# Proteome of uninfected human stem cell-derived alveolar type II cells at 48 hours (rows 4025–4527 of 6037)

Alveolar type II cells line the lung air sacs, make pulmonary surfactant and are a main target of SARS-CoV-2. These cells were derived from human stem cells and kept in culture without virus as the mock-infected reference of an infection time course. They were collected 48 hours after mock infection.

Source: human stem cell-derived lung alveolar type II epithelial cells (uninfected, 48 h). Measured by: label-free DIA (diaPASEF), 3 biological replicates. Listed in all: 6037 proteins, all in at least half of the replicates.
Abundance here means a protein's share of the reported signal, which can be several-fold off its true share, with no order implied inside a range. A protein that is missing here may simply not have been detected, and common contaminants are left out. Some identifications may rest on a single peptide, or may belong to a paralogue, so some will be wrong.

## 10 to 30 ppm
Angio-associated migratory cell protein (AAMP); L-aminoadipate-semialdehyde dehydrogenase-phosphopantetheinyl transferase (AASDHPPT); Phospholipid-transporting ATPase ABCA7 (ABCA7); Mitochondrial potassium channel ATP-binding subunit (ABCB8); ATP-binding cassette sub-family F member 2 (ABCF2); Active breakpoint cluster region-related protein (ABR); Activator of basal transcription 1 (ABT1); Acyl-CoA dehydrogenase family member 10 (ACAD10); Acyl-CoA-binding domain-containing protein 5 (ACBD5); Cytosolic acyl coenzyme A thioester hydrolase (ACOT7); Adhesion G protein-coupled receptor L2 (ADGRL2); ADP-ribosylhydrolase ARH1 (ADPRH); 1-acyl-sn-glycerol-3-phosphate acyltransferase gamma (AGPAT3); A-kinase anchor protein 10, mitochondrial (AKAP10); A-kinase anchor protein 9 (AKAP9); Aldehyde dehydrogenase, dimeric NADP-preferring (ALDH3A1); Aldehyde dehydrogenase family 3 member B1 (ALDH3B1); Dol-P-Glc:Glc(2)Man(9)GlcNAc(2)-PP-Dol alpha-1,2-glucosyltransferase (ALG10/ALG10B); RNA demethylase ALKBH5 (ALKBH5); Alpha-ketoglutarate-dependent dioxygenase alkB homolog 7, mitochondrial (ALKBH7); Protein angel homolog 2 (ANGEL2); Ankyrin repeat and LEM domain-containing protein 2 (ANKLE2); Ankyrin repeat and MYND domain-containing protein 2 (ANKMY2).
Ankyrin repeat domain-containing protein 46 (ANKRD46); Anthrax toxin receptor 2 (ANTXR2); Apolipoprotein L2 (APOL2); DCC-interacting protein 13-beta (APPL2); Serine/threonine-protein kinase A-Raf (ARAF); Brefeldin A-inhibited guanine nucleotide-exchange protein 2 (ARFGEF2); Arfaptin-2 (ARFIP2); Rho guanine nucleotide exchange factor 5 (ARHGEF5); AT-rich interactive domain-containing protein 1B (ARID1B); ADP-ribosylation factor-like protein 15 (ARL15); Armadillo repeat-containing X-linked protein 1 (ARMCX1); Damage-control phosphatase ARMT1 (ARMT1); Arylsulfatase D (ARSD); Activating signal cointegrator 1 complex subunit 2 (ASCC2); ATP synthase F(0) complex subunit j, mitochondrial (ATP5MJ); Tyrosine-protein kinase receptor UFO (AXL); Beta-1,4-glucuronyltransferase 1 (B4GAT1); BRISC and BRCA1-A complex member 1 (BABAM1); Pre-mRNA-splicing factor SPF27 (BCAS2); Bridging integrator 3 (BIN3); Biogenesis of lysosome-related organelles complex 1 subunit 4 (BLOC1S4); Biogenesis of lysosome-related organelles complex 1 subunit 5 (BLOC1S5); Bcl-2-modifying factor (BMF).
Biorientation of chromosomes in cell division protein 1 (BOD1); Bisphosphoglycerate mutase (BPGM); Integrator complex assembly factor BRAT1 (BRAT1); Breast cancer metastasis-suppressor 1-like protein (BRMS1L); Butyrophilin subfamily 2 member A1 (BTN2A1); UPF0235 protein C15orf40 (C15orf40); Type III endosome membrane protein TEMP (C1orf210); Uncharacterized protein C1orf87 (C1orf87); Complement C3 (C3); Uncharacterized protein C6orf47 (C6orf47); Calcium-binding protein 39 (CAB39); Calcium channel flower homolog (CACFD1); Coiled-coil and C2 domain-containing protein 1B (CC2D1B); Coiled-coil domain-containing protein 86 (CCDC86); Cyclin-Y (CCNY); Cell division cycle protein 16 homolog (CDC16); Cyclin-dependent kinase 1 (CDK1); Mitochondrial tRNA methylthiotransferase CDK5RAP1 (CDK5RAP1); CDKN2A-interacting protein (CDKN2AIP); Chromodomain Y-like protein (CDYL); CCAAT/enhancer-binding protein beta (CEBPB); Ceramide synthase 6 (CERS6); CGG triplet repeat-binding protein 1 (CGGBP1).
Chromodomain-helicase-DNA-binding protein 3 (CHD3); Choline dehydrogenase, mitochondrial (CHDH); Chromatin accessibility complex protein 1 (CHRAC1); Carbohydrate sulfotransferase 6 (CHST6); CLIP-associating protein 2 (CLASP2); CAP-Gly domain-containing linker protein 1 (CLIP1); Calsyntenin-3 (CLSTN3); Cx9C motif-containing protein 4 (CMC4); Cap-specific mRNA (nucleoside-2'-O-)-methyltransferase 1 (CMTR1); Metal transporter CNNM4 (CNNM4); CCR4-NOT transcription complex subunit 2 (CNOT2); CCR4-NOT transcription complex subunit 3 (CNOT3); Cordon-bleu protein-like 1 (COBLL1); Conserved oligomeric Golgi complex subunit 1 (COG1); Conserved oligomeric Golgi complex subunit 2 (COG2); Conserved oligomeric Golgi complex subunit 3 (COG3); Conserved oligomeric Golgi complex subunit 5 (COG5); Conserved oligomeric Golgi complex subunit 7 (COG7); Conserved oligomeric Golgi complex subunit 8 (COG8); COMM domain-containing protein 1 (COMMD1); COMM domain-containing protein 3 (COMMD3); Ubiquinone biosynthesis monooxygenase COQ6, mitochondrial (COQ6); Cytochrome c oxidase assembly protein COX16 homolog, mitochondrial (COX16).
Cytochrome c oxidase subunit 7A2, mitochondrial (COX7A2); Cleavage and polyadenylation specificity factor subunit 3 (CPSF3); Protein crumbs homolog 3 (CRB3); CREB-regulated transcription coactivator 1 (CRTC1); Quinone oxidoreductase-like protein 1 (CRYZL1); Casein kinase I isoform alpha (CSNK1A1); Casein kinase II subunit alpha' (CSNK2A2); Cysteine and glycine-rich protein 2 (CSRP2); Cleavage stimulation factor subunit 1 (CSTF1); Cullin-5 (CUL5); Pre-mRNA-splicing factor CWC22 homolog (CWC22); CXXC-type zinc finger protein 1 (CXXC1); Cytochrome b-245 light chain (CYBA); Lariat debranching enzyme (DBR1); Deoxycytidine kinase (DCK); Probable ATP-dependent RNA helicase DDX10 (DDX10); Peroxisomal 2,4-dienoyl-CoA reductase [(3E)-enoyl-CoA-producing] (DECR2); DENN domain-containing protein 3 (DENND3); Microprocessor complex subunit DGCR8 (DGCR8); ATP-dependent RNA helicase DHX29 (DHX29); ATP-dependent DNA/RNA helicase DHX36 (DHX36); Pre-mRNA-splicing factor ATP-dependent RNA helicase PRP16 (DHX38); Death-inducer obliterator 1 (DIDO1).
Dickkopf-related protein 3 (DKK3); Disks large homolog 5 (DLG5); DnaJ homolog subfamily C member 1 (DNAJC1); DnaJ homolog subfamily C member 25 (DNAJC25); Dedicator of cytokinesis protein 8 (DOCK8); Dedicator of cytokinesis protein 9 (DOCK9); Protein C-mannosyl-transferase DPY19L3 (DPY19L3); Dystrobrevin beta (DTNB/DTNA); Dysbindin (DTNBP1); E3 ubiquitin-protein ligase DTX3L (DTX3L); Dual oxidase maturation factor 1 (DUOXA1); Transcription factor E2F4 (E2F4); E2F-associated phosphoprotein (EAPP); Receptor-binding cancer antigen expressed on SiSo cells (EBAG9); Eukaryotic translation initiation factor 1A, Y-chromosomal (EIF1AY); Interferon-induced, double-stranded RNA-activated protein kinase (EIF2AK2); Translation initiation factor eIF2B subunit alpha (EIF2B1); Eukaryotic translation initiation factor 3 subunit M (EIF3M); Eukaryotic translation initiation factor 4E-binding protein 2 (EIF4EBP2); Elongator complex protein 1 (ELP1); Bis(5'-adenosyl)-triphosphatase ENPP4 (ENPP4); Histone acetyltransferase p300 (EP300); Ephrin type-A receptor 2 (EPHA2).
Exosome complex component RRP40 (EXOSC3); Histone-lysine N-methyltransferase EZH2 (EZH2); Protein FAM107B (FAM107B); Protein FAM114A2 (FAM114A2); Fibrillin-2 (FBN2); Fibrinogen-like protein 1 (FGL1); FH1/FH2 domain-containing protein 1 (FHOD1); Formin-like protein 2 (FMNL2); Fragile X messenger ribonucleoprotein 1 (FMR1); Hepatocyte nuclear factor 3-alpha (FOXA1); Forkhead box protein K1 (FOXK1); Forkhead box protein P4 (FOXP4); FRAS1-related extracellular matrix protein 3 (FREM3); Fibroblast growth factor receptor substrate 3 (FRS3); 40S small subunit processome assembly factor 1 (FSAF1); UAP56-interacting factor (FYTTD1); Polypeptide N-acetylgalactosaminyltransferase 10 (GALNT10); Polypeptide N-acetylgalactosaminyltransferase 11 (GALNT11); Polypeptide N-acetylgalactosaminyltransferase 3 (GALNT3); FAD-linked sulfhydryl oxidase ALR (GFER); GH3 domain-containing protein (GHDC); Gap junction alpha-1 protein (GJA1); Glutaredoxin-1 (GLRX).
Glycosyltransferase 8 domain-containing protein 1 (GLT8D1); GDP-mannose 4,6 dehydratase (GMDS); Guanine nucleotide-binding protein subunit alpha-14 (GNA14); Guanine nucleotide-binding protein G(I)/G(S)/G(O) subunit gamma-10 (GNG10); Golgin subfamily A member 1 (GOLGA1); Golgin subfamily A member 4 (GOLGA4); Golgi reassembly-stacking protein 1 (GORASP1); Glycerol-3-phosphate acyltransferase 3 (GPAT3); G patch domain-containing protein 4 (GPATCH4); Transmembrane glycoprotein NMB (GPNMB); Protein GPR107 (GPR107); G-protein coupled receptor family C group 5 member C (GPRC5C); Glutathione peroxidase 2 (GPX2); Growth factor receptor-bound protein 7 (GRB7); GSK3B-interacting protein (GSKIP); General transcription factor IIH subunit 4 (GTF2H4); GTP-binding protein 8 (GTPBP8); Very-long-chain (3R)-3-hydroxyacyl-CoA dehydratase 3 (HACD3); 2-hydroxyacyl-CoA lyase 1 (HACL1); Histone acetyltransferase type B catalytic subunit (HAT1); E3 ubiquitin-protein ligase HECTD3 (HECTD3); Huntingtin-interacting protein 1 (HIP1); Protein HIRA (HIRA).
High mobility group nucleosome-binding domain-containing protein 3 (HMGN3); Heme oxygenase 1 (HMOX1); Homer protein homolog 1 (HOMER1); Protein Hook homolog 2 (HOOK2); Heparan-sulfate 6-O-sulfotransferase 2 (HS6ST2); Putative heat shock protein HSP 90-beta 2 (HSP90AB2P); Putative hydroxypyruvate isomerase (HYI); Inhibitor of Bruton tyrosine kinase (IBTK); Protein-S-isoprenylcysteine O-methyltransferase (ICMT); Insulin-like growth factor-binding protein complex acid labile subunit (IGFALS); Insulin-like growth factor-binding protein 5 (IGFBP5); Inhibitor of nuclear factor kappa-B kinase subunit beta (IKBKB); Interleukin-17F (IL17F); INO80 complex subunit C (INO80C); Integrator complex subunit 9 (INTS9); Interferon regulatory factor 3 (IRF3); Iron-sulfur cluster assembly 1 homolog, mitochondrial (ISCA1); Interferon-stimulated 20 kDa exonuclease-like 2 (ISG20L2); Inositol 1,4,5-trisphosphate-gated calcium channel ITPR2 (ITPR2); Intersectin-1 (ITSN1); Intersectin-2 (ITSN2); Transcription factor Jun (JUN); Histone acetyltransferase KAT2A (KAT2A).
Putative monooxygenase p33MONOX (KIAA1191); Kinase D-interacting substrate of 220 kDa (KIDINS220); Kinesin-like protein KIF2A (KIF2A); KIF-binding protein (KIFBP); Importin subunit alpha-4 (KPNA3); La-related protein 4B (LARP4B); Leucine carboxyl methyltransferase 1 (LCMT1); Lipoyl synthase, mitochondrial (LIAS); Lethal(2) giant larvae protein homolog 1 (LLGL1); Lysophospholipid acyltransferase LPCAT4 (LPCAT4); Latexin (LXN); LYR motif-containing protein 4 (LYRM4); Leucine zipper transcription factor-like protein 1 (LZTFL1); Mitochondrial assembly of ribosomal large subunit protein 1 (MALSU1); MANSC domain-containing protein 1 (MANSC1); Dual specificity mitogen-activated protein kinase kinase 4 (MAP2K4); Microtubule-associated serine/threonine-protein kinase 4 (MAST4); DNA replication licensing factor MCM3 (MCM3); DNA replication licensing factor MCM4 (MCM4); Midkine (MDK); Mediator of RNA polymerase II transcription subunit 10 (MED10); Mediator of RNA polymerase II transcription subunit 12 (MED12); Mediator of RNA polymerase II transcription subunit 16 (MED16).
Mediator of RNA polymerase II transcription subunit 18 (MED18); Mediator of RNA polymerase II transcription subunit 22 (MED22); Mediator of RNA polymerase II transcription subunit 24 (MED24); Mediator of RNA polymerase II transcription subunit 25 (MED25); Mediator of RNA polymerase II transcription subunit 8 (MED8); 7SK snRNA methylphosphate capping enzyme (MEPCE); Methionine aminopeptidase 2 (METAP2); RNA-binding protein MEX3A (MEX3A); GATOR2 complex protein MIOS (MIOS); Target of rapamycin complex subunit LST8 (MLST8); MOB kinase activator 1B (MOB1B/MOB1A); MOB kinase activator 2 (MOB2); Adenylyltransferase and sulfurtransferase MOCS3 (MOCS3); Mortality factor 4-like protein 1 (MORF4L1); Motile sperm domain-containing protein 2 (MOSPD2); M-phase phosphoprotein 8 (MPHOSPH8); Large ribosomal subunit protein bL35m (MRPL35); Small ribosomal subunit protein uS17m (MRPS17); mRNA turnover protein 4 homolog (MRTO4); Mitochondrial fission regulator 1 (MTFR1); Phosphatidylinositol-3,5-bisphosphate 3-phosphatase MTMR14 (MTMR14); Phosphatidylinositol-3,5-bisphosphate 3-phosphatase MTMR6 (MTMR6); Protein MTSS 2 (MTSS2).
Multivesicular body subunit 12A (MVB12A); NEDD4-binding protein 2 (N4BP2); SH2/SH3 adapter protein NCK1 (NCK1); Enhancer of filamentation 1 (NEDD9); Serine/threonine-protein kinase Nek9 (NEK9); NF-kappa-B-activating protein (NKAP); Nicotinamide/nicotinic acid mononucleotide adenylyltransferase 1 (NMNAT1); Ribosyldihydronicotinamide dehydrogenase [quinone] (NQO2); Ribosome biogenesis protein NSA2 homolog (NSA2); Histone-lysine N-methyltransferase NSD3 (NSD3); 5'(3')-deoxyribonucleotidase, cytosolic type (NT5C); 5'-nucleotidase (NT5E); NudC domain-containing protein 3 (NUDCD3); Tudor-interacting repair regulator protein (NUDT16L1); Nucleoporin Nup37 (NUP37); Nucleoporin NUP42 (NUP42); 2'-5'-oligoadenylate synthase 2 (OAS2); 2-oxoglutarate dehydrogenase-like, mitochondrial (OGDHL); Prolyl 3-hydroxylase 2 (P3H2); PALM2-AKAP2 fusion protein (PALM2AKAP2); Bifunctional 3'-phosphoadenosine 5'-phosphosulfate synthase 1 (PAPSS1); Partitioning defective 6 homolog beta (PARD6B); Pericentriolar material 1 protein (PCM1).
Phosducin-like protein (PDCL); [Pyruvate dehydrogenase (acetyl-transferring)] kinase isozyme 1, mitochondrial (PDK1); [Pyruvate dehydrogenase (acetyl-transferring)] kinase isozyme 2, mitochondrial (PDK2); [Pyruvate dehydrogenase (acetyl-transferring)] kinase isozyme 3, mitochondrial (PDK3); PDZ domain-containing protein 11 (PDZD11); Peroxisomal trans-2-enoyl-CoA reductase (PECR); PHD finger protein 20-like protein 1 (PHF20L1); PHD finger protein 23 (PHF23); PH-interacting protein (PHIP); Phosphatidylinositol 4-kinase type 2-beta (PI4K2B); E3 SUMO-protein ligase PIAS2 (PIAS2); Peptidyl-prolyl cis-trans isomerase NIMA-interacting 4 (PIN4); Polycystin-2 (PKD2); Plakophilin-4 (PKP4); Cytosolic phospholipase A2 (PLA2G4A); Phospholipase A-2-activating protein (PLAA); Phospholipase A and acyltransferase 3 (PLAAT3); Phospholipase B-like 1 (PLBD1); Pleckstrin homology domain-containing family A member 7 (PLEKHA7); Polyisoprenoid diphosphate/phosphate phosphohydrolase PLPP6 (PLPP6); Phospholipid scramblase 1 (PLSCR1); Probable thioesterase PNKD (PNKD); Phenylethanolamine N-methyltransferase (PNMT).
Patatin-like phospholipase domain-containing protein 2 (PNPLA2); Calcium-independent phospholipase A2-gamma (PNPLA8); DNA polymerase beta (POLB); DNA polymerase epsilon subunit 3 (POLE3); DNA-directed RNA polymerase I subunit RPA34 (POLR1G); Phosphopantothenate--cysteine ligase (PPCS); Liprin-beta-2 (PPFIBP2); Peptidyl-prolyl cis-trans isomerase E (PPIE); Peptidyl-prolyl cis-trans isomerase-like 3 (PPIL3); Inositol hexakisphosphate and diphosphoinositol-pentakisphosphate kinase 2 (PPIP5K2); Protein phosphatase 1 regulatory subunit 14B (PPP1R14B); Phostensin (PPP1R18); Protein phosphatase 1 regulatory subunit 21 (PPP1R21); Serine/threonine-protein phosphatase 2A 65 kDa regulatory subunit A beta isoform (PPP2R1B); Serine/threonine-protein phosphatase 4 catalytic subunit (PPP4C); Serine/threonine-protein phosphatase 6 regulatory subunit 1 (PPP6R1); Proline-rich protein PRCC (PRCC); Prolyl endopeptidase-like (PREPL); 5'-AMP-activated protein kinase subunit beta-2 (PRKAB2); cAMP-dependent protein kinase catalytic subunit alpha (PRKACA); Major prion protein (PRNP); Phosphoribosyl pyrophosphate synthase-associated protein 1 (PRPSAP1); Protein PRRC2A (PRRC2A).
Protein PRRC2C (PRRC2C); Presenilin-1 (PSEN1); Phosphatidylglycerophosphatase and protein-tyrosine phosphatase 1 (PTPMT1); Pumilio homolog 3 (PUM3); Transcriptional activator protein Pur-alpha (PURA); Queuine tRNA-ribosyltransferase catalytic subunit 1 (QTRT1); Ras-related protein Rab-2B (RAB2B); Ras-related protein Rab-4B (RAB4B); Rab5 GDP/GTP exchange factor (RABGEF1); Geranylgeranyl transferase type-2 subunit alpha (RABGGTA); Ran-binding protein 3 (RANBP3); Retinoblastoma-associated protein (RB1); Serine hydrolase RBBP9 (RBBP9); RNA-binding protein 12B (RBM12B); Probable RNA-binding protein 19 (RBM19); RNA-binding protein 45 (RBM45); RNA-binding motif, single-stranded-interacting protein 2 (RBMS2); RNA 3'-terminal phosphate cyclase-like protein (RCL1); Receptor expression-enhancing protein 6 (REEP6); Rho-related GTP-binding protein RhoF (RHOF); Rhophilin-2 (RHPN2); RAB7A-interacting MON1-CCZ1 complex subunit 1 (RIMOC1); Ribosomal oxygenase 1 (RIOX1).
Ribonuclease H2 subunit C (RNASEH2C); RING finger protein 11 (RNF11); E3 ubiquitin-protein ligase RNF113A (RNF113A); E3 ubiquitin ligase RNF121 (RNF121); RING finger protein 145 (RNF145); RNA-binding region-containing protein 3 (RNPC3); RNA-binding protein RO60 (RO60); Ribonuclease P protein subunit p30 (RPP30); Regulation of nuclear pre-mRNA domain-containing protein 2 (RPRD2); Ribosomal protein S6 kinase alpha-1 (RPS6KA1); Ribosomal RNA processing protein 36 homolog (RRP36); Ribosomal RNA-processing protein 7 homolog A (RRP7A); Radical S-adenosyl methionine domain-containing protein 1, mitochondrial (RSAD1); Serine/Arginine-related protein 53 (RSRC1); RNA transcription, translation and transport factor protein (RTRAF); Protein S100-A13 (S100A13); Protein S100-A9 (S100A9); Histone deacetylase complex subunit SAP130 (SAP130); Protein SCAF11 (SCAF11); Sec1 family domain-containing protein 2 (SCFD2); Sodium channel protein type 4 subunit alpha (SCN4A); Protein SDA1 homolog (SDAD1); Serine dehydratase-like (SDSL).
Signal peptidase complex catalytic subunit SEC11C (SEC11C); Protein sel-1 homolog 3 (SEL1L3); Selenoprotein H (SELENOH); Thioredoxin reductase-like selenoprotein T (SELENOT); Septin-6 (SEPTIN6); Serine incorporator 1 (SERINC1); Pigment epithelium-derived factor (SERPINF1); Probable helicase senataxin (SETX); Surfactant protein C (SFTPC); Sideroflexin-4 (SFXN4); Serine hydroxymethyltransferase, cytosolic (SHMT1); Single Ig IL-1-related receptor (SIGIRR); Suppressor of IKBKE 1 (SIKE1); Signal-induced proliferation-associated 1-like protein 1 (SIPA1L1); Equilibrative nucleoside transporter 2 (SLC29A2); Solute carrier family 2, facilitated glucose transporter member 3 (SLC2A3); Proton-coupled zinc antiporter SLC30A1 (SLC30A1); Kanadaptin (SLC4A1AP); Sarcolemmal membrane-associated protein (SLMAP); Mothers against decapentaplegic homolog 4 (SMAD4); Spermine synthase (SMS); Sorting nexin-11 (SNX11); Sorting nexin-30 (SNX30).
Vinexin (SORBS3); Son of sevenless homolog 1 (SOS1); Sperm-associated antigen 16 protein (SPAG16); Sperm-associated antigen 7 (SPAG7); SPARC (SPARC); Spindlin-1 (SPIN1); Signal peptide peptidase-like 2B (SPPL2B); SREBP regulating gene protein (SPRING1); Spectrin beta chain, non-erythrocytic 2 (SPTBN2); Serine/arginine-rich splicing factor 12 (SRSF12); RNA polymerase II subunit A C-terminal domain phosphatase SSU72 (SSU72); Stimulator of interferon genes protein (STING1); Serine/threonine-protein kinase 24 (STK24); Syntaxin-16 (STX16); Syntaxin-binding protein 3 (STXBP3); Extracellular sulfatase Sulf-1 (SULF1); Small ubiquitin-related modifier 1 (SUMO1); Sushi domain-containing protein 6 (SUSD6); Synapse-associated protein 1 (SYAP1); Pre-mRNA-splicing factor SYF2 (SYF2); Synaptojanin-1 (SYNJ1); TGF-beta-activated kinase 1 and MAP3K7-binding protein 1 (TAB1); Transcriptional adapter 1 (TADA1).
RISC-loading complex subunit TARBP2 (TARBP2); TBC1 domain family member 10A (TBC1D10A); TBC1 domain family member 23 (TBC1D23); TBC1 domain family member 4 (TBC1D4); Serine/threonine-protein kinase TBK1 (TBK1); Transcription elongation factor A protein-like 4 (TCEAL4); Transcription factor 20 (TCF20); Ribosome quality control complex subunit TCF25 (TCF25); Tudor and KH domain-containing protein (TDRKH); Terminal nucleotidyltransferase 4B (TENT4B); Telomeric repeat-binding factor 2-interacting protein 1 (TERF2IP); Trans-Golgi network integral membrane protein 2 (TGOLN2); THO complex subunit 6 (THOC6); Thymidine kinase 2, mitochondrial (TK2); TLE family member 5 (TLE5); Transmembrane protein 120A (TMEM120A); Transmembrane protein 128 (TMEM128); Transmembrane protein 143 (TMEM143); Transmembrane protein 209 (TMEM209); Transmembrane protein 222 (TMEM222); Transmembrane protein 40 (TMEM40); Transmembrane protein 41B (TMEM41B); Transmembrane protein 45B (TMEM45B).
Mechanosensitive cation channel TMEM63B (TMEM63B); Transmembrane protein 79 (TMEM79); Proton-transporting V-type ATPase complex assembly regulator TMEM9 (TMEM9); Sigma intracellular receptor 2 (TMEM97); Tensin-3 (TNS3); Torsin-3A (TOR3A); Trafficking protein particle complex subunit 10 (TRAPPC10); Trafficking protein particle complex subunit 11 (TRAPPC11); E3 ubiquitin-protein ligase TRIM22 (TRIM22); Tripartite motif-containing protein 26 (TRIM26); E3 ubiquitin-protein ligase TRIM33 (TRIM33); tRNA (guanine(26)-N(2))-dimethyltransferase (TRMT1); tRNA (adenine(58)-N(1))-methyltransferase, mitochondrial (TRMT61B); Transient receptor potential cation channel subfamily M member 4 (TRPM4); TSC22 domain family protein 1 (TSC22D1); Tsukushi (TSKU); Tetratricopeptide repeat protein 17 (TTC17); Tetratricopeptide repeat protein 39A (TTC39A); Tetratricopeptide repeat protein 9C (TTC9C); Tubulin beta-2A chain (TUBB2A); Tumor suppressor candidate 2 (TUSC2); Ubiquitin-like protein 3 (UBL3); Ubiquilin-4 (UBQLN4).
E3 ubiquitin-protein ligase UBR5 (UBR5); Ubiquinol-cytochrome c reductase complex assembly factor 4 (UQCC4); Nucleolar pre-ribosomal-associated protein 1 (URB1); Ubiquitin carboxyl-terminal hydrolase 15 (USP15); Ubiquitin carboxyl-terminal hydrolase 28 (USP28); Ubiquitin carboxyl-terminal hydrolase 30 (USP30); Ubiquitin carboxyl-terminal hydrolase 4 (USP4); Ubiquitin carboxyl-terminal hydrolase 40 (USP40); Ubiquitin carboxyl-terminal hydrolase 53 (USP53); UDP-glucuronic acid decarboxylase 1 (UXS1); Vesicle-associated membrane protein 7 (VAMP7); Deubiquitinating protein VCPIP1 (VCPIP1); Protein virilizer homolog (VIRMA); Vacuolar ATPase assembly protein VMA22 (VMA22); Vacuolar protein sorting-associated protein 18 homolog (VPS18); Vam6/Vps39-like protein (VPS39); Vacuolar protein sorting-associated protein 41 homolog (VPS41); Vacuolar protein sorting-associated protein 4A (VPS4A); Vacuolar protein sorting-associated protein 51 homolog (VPS51); Vacuolar protein sorting-associated protein 52 homolog (VPS52); Actin nucleation-promoting factor WASL (WASL); WD repeat-containing protein 11 (WDR11); pre-mRNA 3' end processing protein WDR33 (WDR33).
WD repeat-containing protein 36 (WDR36); WD repeat-containing protein 37 (WDR37); WD repeat-containing protein 91 (WDR91); WW domain-containing oxidoreductase (WWOX); DNA repair protein complementing XP-C cells (XPC); Exportin-1 (XPO1); Solute carrier family 53 member 1 (XPR1); DNA repair protein XRCC1 (XRCC1); 5'-3' exoribonuclease 1 (XRN1); Endoribonuclease YbeY (YBEY); Protein YIPF2 (YIPF2); Protein YIPF4 (YIPF4); Protein yippee-like 5 (YPEL5); Transcriptional repressor protein YY1 (YY1); Zinc finger CCCH domain-containing protein 7B (ZC3H7B); Zinc finger CCCH-type with G patch domain-containing protein (ZGPAT); Zinc finger protein 24 (ZNF24); Zinc finger protein 512B (ZNF512B); Zinc finger protein 768 (ZNF768); Zinc-regulated GTPase metalloprotein activator 1B (ZNG1B/ZNG1A).